**Sus scrofa GOT1 (Aspartate aminotransferase, cytoplasmic)**

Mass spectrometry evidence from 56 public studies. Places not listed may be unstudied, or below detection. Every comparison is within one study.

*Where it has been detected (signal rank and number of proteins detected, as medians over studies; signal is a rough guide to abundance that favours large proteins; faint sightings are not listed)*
* left atrium | #17 of 5200 (1 study)
* right atrium | #23 of 5200 (1 study)
* right ventricle | #23 of 5000 (1 study)
* left ventricle | #25 of 5000 (1 study)
* cerebral cortex | #42 of 4600 (1 study)
* caudate nucleus | #60 of 5100 (1 study)
* heart left ventricle | #48 of 2400 (2 studies, 40 to 56)
* heart | #61 of 1700 (3 studies, 49 to 88)
* pituitary gland | #130 of 6400 (1 study)
* skeletal muscle | #84 of 1800 (4 studies, 80 to 120)
* kidney | #120 of 3300 (1 study)
* cerebral cortex | #14 of 44 (1 study)
* skeletal muscle (thigh) | #91 of 1700 (1 study)
* fermented sausage (Sus scrofa with Lactococcus lactis) | #100 of 1900 (1 study)
* skeletal muscle (upper arm) | #92 of 1600 (1 study)
* longissimus dorsi muscle | #170 of 5100 (1 study)
* liver | #96 of 1500 (1 study)
* vocal fold | #110 of 1600 (1 study)
* liver | #180 of 3700 (2 studies, 100 to 260)
* triceps brachii muscle | #95 of 950 (1 study)
* biceps femoris muscle | #96 of 910 (1 study)
* retina | #89 of 610 (3 studies, 80 to 97)
* adenohypophysis | #220 of 2600 (1 study)
* heart | #170 of 1400 (1 study)
* sperm | #240 of 1500 (2 studies, 140 to 340)
* pancreas | #520 of 6500 (2 studies, 460 to 570)
* skeletal muscle | #200 of 780 (1 study)
* sperm | #310 of 1700 (1 study)
* IPEC-J2 cells (Sus scrofa with Salmonella enterica) | #380 of 2100 (1 study)
* monocyte-derived macrophages | #110 of 170 (1 study)
* IPEC-J2 cells | #390 of 2000 (1 study)
* jejunum | #310 of 1300 (1 study)
* cerebrospinal fluid | #240 of 740 (1 study)
* jejunum | #530 of 3500 (1 study)
* artery | #420 of 2100 (1 study)
* monocyte-derived macrophages (Sus scrofa with Suid alphaherpesvirus 1) | #130 of 200 (1 study)
* endometrium | #690 of 5100 (1 study)
* pancreatic ductal organoids | #880 of 8300 (1 study)
* lung lower lobe | #600 of 3200 (1 study)
* peripheral blood mononuclear cells | #590 of 2800 (1 study)
* lung upper lobe | #610 of 2900 (1 study)
* monocyte-derived macrophages (Sus scrofa with African swine fever virus) | #190 of 270 (1 study)
* lung | #610 of 2800 (2 studies, 130 to 1100)
* small intestine submucosa | #440 of 1300 (1 study)
* breast | #570 of 2200 (1 study)
* lung | #880 of 4200 (2 studies, 640 to 1100)
* cecum | #830 of 3500 (1 study)
* jejunum (Sus scrofa domesticus with Porcine epidemic diarrhea virus) | #500 of 1300 (1 study)
* WSL cells | #850 of 3300 (2 studies, 770 to 930)
* airway leukocytes | #840 of 2400 (1 study)
* anterior pituitary cells | #1700 of 6400 (1 study)
* blood plasma | #690 of 1000 (1 study)
* muscle satellite cells | #1200 of 2700 (1 study)
* stomach fundus | #1200 of 2400 (1 study)
* distal colon | #1500 of 3200 (1 study)
* proximal colon | #1600 of 3500 (1 study)
* oocytes | #1100 of 1700 (1 study)
* stomach pylorus | #1700 of 3000 (1 study)
* granulosa cells | #2100 of 4300 (1 study)
* duodenum | #2100 of 3500 (1 study)
* ileum | #2100 of 3300 (1 study)

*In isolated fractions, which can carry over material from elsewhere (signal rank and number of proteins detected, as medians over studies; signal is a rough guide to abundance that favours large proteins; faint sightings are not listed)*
* gastric parietal cells, stimulation-associated vesicles | #100 of 2400 (1 study)
* gastric parietal cells, tubulovesicles | #120 of 2400 (1 study)
* liver, cytosol | #100 of 1300 (1 study)
* kidney, cytosol | #120 of 1600 (1 study)
* liver, microsomes | #240 of 1600 (1 study)
* seminal plasma, extracellular vesicles | #400 of 1700 (2 studies, 390 to 410)
* liver, microsomes | #520 of 1800 (1 study)

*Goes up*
* backfat of Ningxiang barrow pigs; 240 days vs 60 days of age: 1.3-fold (n=3)
* blood plasma of female Yorkshire pigs depleted of abundant proteins, 36 h into the experiment; abdominal sepsis with early APRV vs sham laparotomy: 4.3-fold (n=4)
* longissimus dorsi muscle of large-body Lijiang pigs; 6 months vs 0 months old, large-body Lijiang pigs: 2.3-fold (n=3)
* 0.2 µm-filtered soluble fraction of 24-h composite wastewater from the inlets of 10 wastewater treatment plants in Catalonia; July vs December sampling: 3.5-fold (n=10)

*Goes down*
* jejunum of 7-day-old piglets; PEDV infection vs uninfected control: 1.9-fold (n=7)
* liver microsomes of Göttingen minipigs; postnatal day 28 vs adult: 1.8-fold (n=4)
* liver microsomes of Göttingen minipigs; postnatal day 7 vs adult: 1.7-fold (n=4)
* liver microsomes of Göttingen minipigs; postnatal day 3 vs adult: 1.8-fold (n=4)
* liver microsomes of Göttingen minipigs; gestational day 108 vs adult: 2.2-fold (n=4)
* skeletal muscle of domestic pigs; DMD exon 52 deletion vs wild type, younger than 1 week: 3.1-fold (n=4)
* skeletal muscle of domestic pigs; DMD exon 52 deletion vs wild type, 4 months old: 1.8-fold (n=4)
* skeletal muscle (tibialis cranialis) of 3.5-month-old pigs; Duchenne muscular dystrophy model (DMD exon 52 deletion) vs wild type: 2.1-fold (n=3)

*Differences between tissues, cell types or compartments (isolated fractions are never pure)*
* gastrointestinal mucus of adult pig; jejunum vs proximal colon: 1.4-fold higher (n=3)